## phosphorylase b kinase regulatory subunit beta isoform X3 (XP_013853733.2) in Sus scrofa

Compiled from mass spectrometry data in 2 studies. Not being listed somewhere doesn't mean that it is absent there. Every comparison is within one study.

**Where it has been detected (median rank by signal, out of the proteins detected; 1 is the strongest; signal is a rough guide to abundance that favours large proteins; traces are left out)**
- triceps brachii muscle | #130 of 950 (1 study)
- biceps femoris muscle | #130 of 910 (1 study)
- skeletal muscle | #690 of 1800 (2 studies, 400 to 980)

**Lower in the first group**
- skeletal muscle of domestic pigs; DMD exon 52 deletion vs wild type, younger than 1 week: 3.6-fold (n=4)
- skeletal muscle of domestic pigs; DMD exon 52 deletion vs wild type, 4 months old: 3.7-fold (n=4)